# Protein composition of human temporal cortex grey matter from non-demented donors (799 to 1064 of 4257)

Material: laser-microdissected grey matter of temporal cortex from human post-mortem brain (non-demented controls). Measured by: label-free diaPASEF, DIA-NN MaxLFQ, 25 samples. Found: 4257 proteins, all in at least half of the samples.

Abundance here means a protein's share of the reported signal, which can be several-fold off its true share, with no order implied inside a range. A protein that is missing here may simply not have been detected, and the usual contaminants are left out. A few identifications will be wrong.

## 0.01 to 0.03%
{"Symbol": "ABHD16A", "Protein name": "Phosphatidylserine lipase ABHD16A"}
{"Symbol": "ABI1", "Protein name": "Abl interactor 1"}
{"Symbol": "ABLIM2", "Protein name": "Actin-binding LIM protein 2"}
{"Symbol": "ACADM", "Protein name": "Medium-chain specific acyl-CoA dehydrogenase, mitochondrial"}
{"Symbol": "ACOT9", "Protein name": "Acyl-coenzyme A thioesterase 9, mitochondrial"}
{"Symbol": "ADAM22", "Protein name": "Disintegrin and metalloproteinase domain-containing protein 22"}
{"Symbol": "ADAM23", "Protein name": "Disintegrin and metalloproteinase domain-containing protein 23"}
{"Symbol": "AGAP2", "Protein name": "Arf-GAP with GTPase, ANK repeat and PH domain-containing protein 2"}
{"Symbol": "AK3", "Protein name": "GTP:AMP phosphotransferase AK3, mitochondrial"}
{"Symbol": "ALCAM", "Protein name": "CD166 antigen"}
{"Symbol": "ALMS1", "Protein name": "Centrosome-associated protein ALMS1"}
{"Symbol": "ANK3", "Protein name": "Ankyrin-3"}
{"Symbol": "AP3D1", "Protein name": "AP-3 complex subunit delta-1"}
{"Symbol": "AP3M2", "Protein name": "AP-3 complex subunit mu-2"}
{"Symbol": "ARFGAP1", "Protein name": "ADP-ribosylation factor GTPase-activating protein 1"}
{"Symbol": "ARFIP2", "Protein name": "Arfaptin-2"}
{"Symbol": "ARHGAP26", "Protein name": "Rho GTPase-activating protein 26"}
{"Symbol": "ARMC1", "Protein name": "Armadillo repeat-containing protein 1"}
{"Symbol": "ARMC10", "Protein name": "Armadillo repeat-containing protein 10"}
{"Symbol": "ARPC5L", "Protein name": "Actin-related protein 2/3 complex subunit 5-like protein"}
{"Symbol": "ATAD1", "Protein name": "Outer mitochondrial transmembrane helix translocase"}
{"Symbol": "ATP5ME", "Protein name": "ATP synthase F(0) complex subunit e, mitochondrial"}
{"Symbol": "ATP6AP2", "Protein name": "Renin receptor"}
{"Symbol": "ATP6V1F", "Protein name": "V-type proton ATPase subunit F"}
{"Symbol": "ATP9A", "Protein name": "Probable phospholipid-transporting ATPase IIA"}
{"Symbol": "AUH", "Protein name": "Methylglutaconyl-CoA hydratase, mitochondrial"}
{"Symbol": "AVL9", "Protein name": "Late secretory pathway protein AVL9 homolog"}
{"Symbol": "BAIAP2", "Protein name": "BAR/IMD domain-containing adapter protein 2"}
{"Symbol": "BLVRA", "Protein name": "Biliverdin reductase A"}
{"Symbol": "C1QBP", "Protein name": "Complement component 1 Q subcomponent-binding protein, mitochondrial"}
{"Symbol": "C2CD2L", "Protein name": "Phospholipid transfer protein C2CD2L"}
{"Symbol": "C3", "Protein name": "Complement C3"}
{"Symbol": "CAMK1D", "Protein name": "Calcium/calmodulin-dependent protein kinase type 1D"}
{"Symbol": "CAMK4", "Protein name": "Calcium/calmodulin-dependent protein kinase type IV"}
{"Symbol": "CAPN1", "Protein name": "Calpain-1 catalytic subunit"}
{"Symbol": "CAPN2", "Protein name": "Calpain-2 catalytic subunit"}
{"Symbol": "CAPZA1", "Protein name": "F-actin-capping protein subunit alpha-1"}
{"Symbol": "CARS1", "Protein name": "Cysteine--tRNA ligase, cytoplasmic"}
{"Symbol": "CASKIN1", "Protein name": "Caskin-1"}
{"Symbol": "CCDC6", "Protein name": "Coiled-coil domain-containing protein 6"}
{"Symbol": "CCT5", "Protein name": "T-complex protein 1 subunit epsilon"}
{"Symbol": "CDC42", "Protein name": "Cell division control protein 42 homolog"}
{"Symbol": "CDK5", "Protein name": "Cyclin-dependent kinase 5"}
{"Symbol": "CHL1", "Protein name": "Neural cell adhesion molecule L1-like protein"}
{"Symbol": "CLIC4", "Protein name": "Chloride intracellular channel protein 4"}
{"Symbol": "CLTB", "Protein name": "Clathrin light chain B"}
{"Symbol": "CNTFR", "Protein name": "Ciliary neurotrophic factor receptor subunit alpha"}
{"Symbol": "COASY", "Protein name": "Bifunctional coenzyme A synthase"}
{"Symbol": "COPA", "Protein name": "Coatomer subunit alpha"}
{"Symbol": "COPB2", "Protein name": "Coatomer subunit beta'"}
{"Symbol": "COPS2", "Protein name": "COP9 signalosome complex subunit 2"}
{"Symbol": "COPS6", "Protein name": "COP9 signalosome complex subunit 6"}
{"Symbol": "COPS7A", "Protein name": "COP9 signalosome complex subunit 7a"}
{"Symbol": "CORO1C", "Protein name": "Coronin-1C"}
{"Symbol": "COTL1", "Protein name": "Coactosin-like protein"}
{"Symbol": "COX5A", "Protein name": "Cytochrome c oxidase subunit 5A, mitochondrial"}
{"Symbol": "CPNE6", "Protein name": "Copine-6"}
{"Symbol": "CRKL", "Protein name": "Crk-like protein"}
{"Symbol": "CROCC", "Protein name": "Rootletin"}
{"Symbol": "CSDE1", "Protein name": "Cold shock domain-containing protein E1"}
{"Symbol": "CSE1L", "Protein name": "Exportin-2"}
{"Symbol": "CTBP1", "Protein name": "C-terminal-binding protein 1"}
{"Symbol": "CTNND1", "Protein name": "Catenin delta-1"}
{"Symbol": "CUL5", "Protein name": "Cullin-5"}
{"Symbol": "CYCS", "Protein name": "Cytochrome c"}
{"Symbol": "DARS1", "Protein name": "Aspartate--tRNA ligase, cytoplasmic"}
{"Symbol": "DBNL", "Protein name": "Drebrin-like protein"}
{"Symbol": "DDOST", "Protein name": "Dolichyl-diphosphooligosaccharide--protein glycosyltransferase 48 kDa subunit"}
{"Symbol": "DDX6", "Protein name": "Probable ATP-dependent RNA helicase DDX6"}
{"Symbol": "DGLUCY", "Protein name": "D-glutamate cyclase, mitochondrial"}
{"Symbol": "DHRS7", "Protein name": "Dehydrogenase/reductase SDR family member 7"}
{"Symbol": "DHX9", "Protein name": "ATP-dependent RNA helicase A"}
{"Symbol": "DLG1", "Protein name": "Disks large homolog 1"}
{"Symbol": "DLGAP1", "Protein name": "Disks large-associated protein 1"}
{"Symbol": "DNAJB1", "Protein name": "DnaJ homolog subfamily B member 1"}
{"Symbol": "DNAJB2", "Protein name": "DnaJ homolog subfamily B member 2"}
{"Symbol": "DNAJB4", "Protein name": "DnaJ homolog subfamily B member 4"}
{"Symbol": "DNAJC11", "Protein name": "DnaJ homolog subfamily C member 11"}
{"Symbol": "DPP10", "Protein name": "Inactive dipeptidyl peptidase 10"}
{"Symbol": "DPYSL5", "Protein name": "Dihydropyrimidinase-related protein 5"}
{"Symbol": "DTNB/DTNA", "Protein name": "Dystrobrevin beta"}
{"Symbol": "DYNC1LI1", "Protein name": "Cytoplasmic dynein 1 light intermediate chain 1"}
{"Symbol": "ECHS1", "Protein name": "Enoyl-CoA hydratase, mitochondrial"}
{"Symbol": "EHD1", "Protein name": "EH domain-containing protein 1"}
{"Symbol": "EMD", "Protein name": "Emerin"}
{"Symbol": "ENDOD1", "Protein name": "Endonuclease domain-containing 1 protein"}
{"Symbol": "EPDR1", "Protein name": "Mammalian ependymin-related protein 1"}
{"Symbol": "EPHA4", "Protein name": "Ephrin type-A receptor 4"}
{"Symbol": "ERBIN", "Protein name": "Erbin"}
{"Symbol": "FAF2", "Protein name": "FAS-associated factor 2"}
{"Symbol": "FAM169A", "Protein name": "Soluble lamin-associated protein of 75 kDa"}
{"Symbol": "FHL1", "Protein name": "Four and a half LIM domains protein 1"}
{"Symbol": "FIBP", "Protein name": "Acidic fibroblast growth factor intracellular-binding protein"}
{"Symbol": "FKBP4", "Protein name": "Peptidyl-prolyl cis-trans isomerase FKBP4"}
{"Symbol": "FLNA", "Protein name": "Filamin-A"}
{"Symbol": "FN3K", "Protein name": "Fructosamine-3-kinase"}
{"Symbol": "FSD1", "Protein name": "Fibronectin type III and SPRY domain-containing protein 1"}
{"Symbol": "FUNDC2", "Protein name": "FUN14 domain-containing protein 2"}
{"Symbol": "G6PD", "Protein name": "Glucose-6-phosphate 1-dehydrogenase"}
{"Symbol": "GABBR1", "Protein name": "Gamma-aminobutyric acid type B receptor subunit 1"}
{"Symbol": "GABBR2", "Protein name": "Gamma-aminobutyric acid type B receptor subunit 2"}
{"Symbol": "GABRA1", "Protein name": "Gamma-aminobutyric acid receptor subunit alpha-1"}
{"Symbol": "GDA", "Protein name": "Guanine deaminase"}
{"Symbol": "GLOD4", "Protein name": "Glyoxalase domain-containing protein 4"}
{"Symbol": "GNA13", "Protein name": "Guanine nucleotide-binding protein subunit alpha-13"}
{"Symbol": "GNB5", "Protein name": "Guanine nucleotide-binding protein subunit beta-5"}
{"Symbol": "GNG2", "Protein name": "Guanine nucleotide-binding protein G(I)/G(S)/G(O) subunit gamma-2"}
{"Symbol": "GNL1", "Protein name": "Guanine nucleotide-binding protein-like 1"}
{"Symbol": "GPR37L1", "Protein name": "G-protein coupled receptor 37-like 1"}
{"Symbol": "GRIA3", "Protein name": "Glutamate receptor 3"}
{"Symbol": "GRIN1", "Protein name": "Glutamate receptor ionotropic, NMDA 1"}
{"Symbol": "GSK3B", "Protein name": "Glycogen synthase kinase-3 beta"}
{"Symbol": "GSTM1/GSTM2/GSTM4", "Protein name": "Glutathione S-transferase Mu 1"}
{"Symbol": "GSTM2", "Protein name": "Glutathione S-transferase Mu 2"}
{"Symbol": "GSTT2/GSTT2B", "Protein name": "Glutathione S-transferase theta-2"}
{"Symbol": "GUCY1A2", "Protein name": "Guanylate cyclase soluble subunit alpha-2"}
{"Symbol": "HACD3", "Protein name": "Very-long-chain (3R)-3-hydroxyacyl-CoA dehydratase 3"}
{"Symbol": "HGS", "Protein name": "Hepatocyte growth factor-regulated tyrosine kinase substrate"}
{"Symbol": "HNRNPD", "Protein name": "Heterogeneous nuclear ribonucleoprotein D0"}
{"Symbol": "HNRNPH2", "Protein name": "Heterogeneous nuclear ribonucleoprotein H2"}
{"Symbol": "HPCAL1", "Protein name": "Hippocalcin-like protein 1"}
{"Symbol": "HSD17B12", "Protein name": "Very-long-chain 3-oxoacyl-CoA reductase"}
{"Symbol": "HSD17B4", "Protein name": "Peroxisomal multifunctional enzyme type 2"}
{"Symbol": "IARS1", "Protein name": "Isoleucine--tRNA ligase, cytoplasmic"}
{"Symbol": "IARS2", "Protein name": "Isoleucine--tRNA ligase, mitochondrial"}
{"Symbol": "IGSF21", "Protein name": "Immunoglobulin superfamily member 21"}
{"Symbol": "IPO5", "Protein name": "Importin-5"}
{"Symbol": "IPO7", "Protein name": "Importin-7"}
{"Symbol": "IQSEC1", "Protein name": "IQ motif and SEC7 domain-containing protein 1"}
{"Symbol": "IQSEC2", "Protein name": "IQ motif and SEC7 domain-containing protein 2"}
{"Symbol": "IRGQ", "Protein name": "Immunity-related GTPase family Q protein"}
{"Symbol": "IVD", "Protein name": "Isovaleryl-CoA dehydrogenase, mitochondrial"}
{"Symbol": "KIAA1549L", "Protein name": "UPF0606 protein KIAA1549L"}
{"Symbol": "KIF1A", "Protein name": "Kinesin-like protein KIF1A"}
{"Symbol": "KIF21A", "Protein name": "Kinesin-like protein KIF21A"}
{"Symbol": "LAMP1", "Protein name": "Lysosome-associated membrane glycoprotein 1"}
{"Symbol": "LNPK", "Protein name": "Endoplasmic reticulum junction formation protein lunapark"}
{"Symbol": "MACF1", "Protein name": "Microtubule-actin cross-linking factor 1, isoforms 1/2/3/4/5"}
{"Symbol": "MAP2K4", "Protein name": "Dual specificity mitogen-activated protein kinase kinase 4"}
{"Symbol": "MAP4K4/MINK1/TNIK", "Protein name": "Mitogen-activated protein kinase kinase kinase kinase 4"}
{"Symbol": "MBOAT7", "Protein name": "Membrane-bound acylglycerophosphatidylinositol O-acyltransferase MBOAT7"}
{"Symbol": "MFSD4A", "Protein name": "Major facilitator superfamily domain-containing protein 4A"}
{"Symbol": "MLEC", "Protein name": "Malectin"}
{"Symbol": "MPP2", "Protein name": "MAGUK p55 subfamily member 2"}
{"Symbol": "MTX2", "Protein name": "Metaxin-2"}
{"Symbol": "MVP", "Protein name": "Major vault protein"}
{"Symbol": "MYO18A", "Protein name": "Unconventional myosin-XVIIIa"}
{"Symbol": "MYO5B/MYO5A", "Protein name": "Unconventional myosin-Vb"}
{"Symbol": "NAGK", "Protein name": "N-acetyl-D-glucosamine kinase"}
{"Symbol": "NAXE", "Protein name": "NAD(P)H-hydrate epimerase"}
{"Symbol": "NCKIPSD", "Protein name": "NCK-interacting protein with SH3 domain"}
{"Symbol": "NDUFA12", "Protein name": "NADH dehydrogenase [ubiquinone] 1 alpha subcomplex subunit 12"}
{"Symbol": "NDUFV2", "Protein name": "NADH dehydrogenase [ubiquinone] flavoprotein 2, mitochondrial"}
{"Symbol": "NECAB2", "Protein name": "N-terminal EF-hand calcium-binding protein 2"}
{"Symbol": "NECAP1", "Protein name": "Adaptin ear-binding coat-associated protein 1"}
{"Symbol": "NFS1", "Protein name": "Cysteine desulfurase"}
{"Symbol": "NRXN1", "Protein name": "Neurexin-1"}
{"Symbol": "NRXN3", "Protein name": "Neurexin-3"}
{"Symbol": "NTRK2", "Protein name": "BDNF/NT-3 growth factors receptor"}
{"Symbol": "NUDC", "Protein name": "Nuclear migration protein nudC"}
{"Symbol": "OGDHL", "Protein name": "2-oxoglutarate dehydrogenase-like, mitochondrial"}
{"Symbol": "OGT", "Protein name": "UDP-N-acetylglucosamine--peptide N-acetylglucosaminyltransferase 110 kDa subunit"}
{"Symbol": "PALS2", "Protein name": "Protein PALS2"}
{"Symbol": "PANK4", "Protein name": "4'-phosphopantetheine phosphatase"}
{"Symbol": "PARK7", "Protein name": "Parkinson disease protein 7"}
{"Symbol": "PCDH1", "Protein name": "Protocadherin-1"}
{"Symbol": "PDE1B", "Protein name": "Dual specificity calcium/calmodulin-dependent 3',5'-cyclic nucleotide phosphodiesterase 1B"}
{"Symbol": "PEX5L", "Protein name": "PEX5-related protein"}
{"Symbol": "PHACTR1", "Protein name": "Phosphatase and actin regulator 1"}
{"Symbol": "PI4KA", "Protein name": "Phosphatidylinositol 4-kinase alpha"}
{"Symbol": "PIP4K2B", "Protein name": "Phosphatidylinositol 5-phosphate 4-kinase type-2 beta"}
{"Symbol": "PIP4K2C", "Protein name": "Phosphatidylinositol 5-phosphate 4-kinase type-2 gamma"}
{"Symbol": "PLD3", "Protein name": "5'-3' exonuclease PLD3"}
{"Symbol": "PLPBP", "Protein name": "Pyridoxal phosphate homeostasis protein"}
{"Symbol": "PLXNA1", "Protein name": "Plexin-A1"}
{"Symbol": "PLXNA3/PLXNA1", "Protein name": "Plexin-A3"}
{"Symbol": "PLXNA4", "Protein name": "Plexin-A4"}
{"Symbol": "PPFIA3", "Protein name": "Liprin-alpha-3"}
{"Symbol": "PRKACB", "Protein name": "cAMP-dependent protein kinase catalytic subunit beta"}
{"Symbol": "PRPH", "Protein name": "Peripherin"}
{"Symbol": "PRUNE2", "Protein name": "Protein prune homolog 2"}
{"Symbol": "PSMD1", "Protein name": "26S proteasome non-ATPase regulatory subunit 1"}
{"Symbol": "PSMD11", "Protein name": "26S proteasome non-ATPase regulatory subunit 11"}
{"Symbol": "PSMD2", "Protein name": "26S proteasome non-ATPase regulatory subunit 2"}
{"Symbol": "PSMD3", "Protein name": "26S proteasome non-ATPase regulatory subunit 3"}
{"Symbol": "PSMD8", "Protein name": "26S proteasome non-ATPase regulatory subunit 8"}
{"Symbol": "PTGDS", "Protein name": "Prostaglandin-H2 D-isomerase"}
{"Symbol": "PTK2B", "Protein name": "Protein-tyrosine kinase 2-beta"}
{"Symbol": "PTPN11", "Protein name": "Tyrosine-protein phosphatase non-receptor type 11"}
{"Symbol": "PTPRA", "Protein name": "Receptor-type tyrosine-protein phosphatase alpha"}
{"Symbol": "QDPR", "Protein name": "Dihydropteridine reductase"}
{"Symbol": "QKI", "Protein name": "KH domain-containing RNA-binding protein QKI"}
{"Symbol": "RAB1A", "Protein name": "Ras-related protein Rab-1A"}
{"Symbol": "RAB39B", "Protein name": "Ras-related protein Rab-39B"}
{"Symbol": "RAB4A", "Protein name": "Ras-related protein Rab-4A"}
{"Symbol": "RAB8B", "Protein name": "Ras-related protein Rab-8B"}
{"Symbol": "RARS1", "Protein name": "Arginine--tRNA ligase, cytoplasmic"}
{"Symbol": "RDH11", "Protein name": "Retinol dehydrogenase 11"}
{"Symbol": "RHOT1", "Protein name": "Mitochondrial Rho GTPase 1"}
{"Symbol": "ROCK2", "Protein name": "Rho-associated protein kinase 2"}
{"Symbol": "ROGDI", "Protein name": "Protein rogdi homolog"}
{"Symbol": "RPL10A", "Protein name": "Large ribosomal subunit protein uL1"}
{"Symbol": "RPL13A", "Protein name": "Large ribosomal subunit protein uL13"}
{"Symbol": "RPL26", "Protein name": "Large ribosomal subunit protein uL24"}
{"Symbol": "RPL27A", "Protein name": "Large ribosomal subunit protein uL15"}
{"Symbol": "RPL6", "Protein name": "Large ribosomal subunit protein eL6"}
{"Symbol": "RPL8", "Protein name": "Large ribosomal subunit protein uL2"}
{"Symbol": "RPL9", "Protein name": "Large ribosomal subunit protein uL6"}
{"Symbol": "RPN1", "Protein name": "Dolichyl-diphosphooligosaccharide--protein glycosyltransferase subunit 1"}
{"Symbol": "RPS13", "Protein name": "Small ribosomal subunit protein uS15"}
{"Symbol": "RPS2", "Protein name": "Small ribosomal subunit protein uS5"}
{"Symbol": "RUVBL1", "Protein name": "RuvB-like 1"}
{"Symbol": "SACM1L", "Protein name": "Phosphatidylinositol-3-phosphatase SAC1"}
{"Symbol": "SBF1", "Protein name": "Myotubularin-related protein 5"}
{"Symbol": "SCN2A", "Protein name": "Sodium channel protein type 2 subunit alpha"}
{"Symbol": "SCO1", "Protein name": "Protein SCO1 homolog, mitochondrial"}
{"Symbol": "SEC14L2", "Protein name": "SEC14-like protein 2"}
{"Symbol": "SEC31A", "Protein name": "Protein transport protein Sec31A"}
{"Symbol": "SERPINA3", "Protein name": "Alpha-1-antichymotrypsin"}
{"Symbol": "SET", "Protein name": "Protein SET"}
{"Symbol": "SGIP1", "Protein name": "SH3-containing GRB2-like protein 3-interacting protein 1"}
{"Symbol": "SGTB", "Protein name": "Small glutamine-rich tetratricopeptide repeat-containing protein beta"}
{"Symbol": "SHANK3", "Protein name": "SH3 and multiple ankyrin repeat domains protein 3"}
{"Symbol": "SLC24A2", "Protein name": "Sodium/potassium/calcium exchanger 2"}
{"Symbol": "SLC25A25", "Protein name": "Mitochondrial adenyl nucleotide antiporter SLC25A25"}
{"Symbol": "SLC25A27", "Protein name": "Mitochondrial uncoupling protein 4"}
{"Symbol": "SLC32A1", "Protein name": "Vesicular inhibitory amino acid transporter"}
{"Symbol": "SLC6A1", "Protein name": "Sodium- and chloride-dependent GABA transporter 1"}
{"Symbol": "SLC7A14", "Protein name": "Solute carrier family 7 member 14"}
{"Symbol": "SLC8A1", "Protein name": "Sodium/calcium exchanger 1"}
{"Symbol": "SNX2", "Protein name": "Sorting nexin-2"}
{"Symbol": "SNX27", "Protein name": "Sorting nexin-27"}
{"Symbol": "SORT1", "Protein name": "Sortilin"}
{"Symbol": "SRCIN1", "Protein name": "SRC kinase signaling inhibitor 1"}
{"Symbol": "SRM", "Protein name": "Spermidine synthase"}
{"Symbol": "STIP1", "Protein name": "Stress-induced-phosphoprotein 1"}
{"Symbol": "SUCLG1", "Protein name": "Succinate--CoA ligase [ADP/GDP-forming] subunit alpha, mitochondrial"}
{"Symbol": "SUGT1", "Protein name": "Protein SGT1 homolog"}
{"Symbol": "SYPL1", "Protein name": "Synaptophysin-like protein 1"}
{"Symbol": "SYT5", "Protein name": "Synaptotagmin-5"}
{"Symbol": "TALDO1", "Protein name": "Transaldolase"}
{"Symbol": "TBC1D17", "Protein name": "TBC1 domain family member 17"}
{"Symbol": "TBCD", "Protein name": "Tubulin-specific chaperone D"}
{"Symbol": "TFG", "Protein name": "Protein TFG"}
{"Symbol": "TIMM23B", "Protein name": "Mitochondrial import inner membrane translocase subunit Tim23B"}
{"Symbol": "TIMM50", "Protein name": "Mitochondrial import inner membrane translocase subunit TIM50"}
{"Symbol": "TMEM33", "Protein name": "Transmembrane protein 33"}
{"Symbol": "TMX3", "Protein name": "Protein disulfide-isomerase TMX3"}
{"Symbol": "TNPO1", "Protein name": "Transportin-1"}
{"Symbol": "TOM1", "Protein name": "Target of Myb1 membrane trafficking protein"}
{"Symbol": "TPRG1L", "Protein name": "Tumor protein p63-regulated gene 1-like protein"}
{"Symbol": "TRAPPC3", "Protein name": "Trafficking protein particle complex subunit 3"}
{"Symbol": "TRIM28", "Protein name": "Transcription intermediary factor 1-beta"}
{"Symbol": "TTC7B", "Protein name": "Tetratricopeptide repeat protein 7B"}
{"Symbol": "UBXN6", "Protein name": "UBX domain-containing protein 6"}
{"Symbol": "UQCRC2", "Protein name": "Cytochrome b-c1 complex subunit 2, mitochondrial"}
{"Symbol": "USO1", "Protein name": "General vesicular transport factor p115"}
{"Symbol": "VAMP1", "Protein name": "Vesicle-associated membrane protein 1"}
{"Symbol": "VAT1L", "Protein name": "Synaptic vesicle membrane protein VAT-1 homolog-like"}
{"Symbol": "VPS26B", "Protein name": "Vacuolar protein sorting-associated protein 26B"}
{"Symbol": "VPS29", "Protein name": "Vacuolar protein sorting-associated protein 29"}
{"Symbol": "WDR13", "Protein name": "WD repeat-containing protein 13"}
{"Symbol": "WDR47", "Protein name": "WD repeat-containing protein 47"}
{"Symbol": "XRCC6", "Protein name": "X-ray repair cross-complementing protein 6"}
{"Symbol": "YARS1", "Protein name": "Tyrosine--tRNA ligase, cytoplasmic"}
{"Symbol": "YKT6", "Protein name": "Synaptobrevin homolog YKT6"}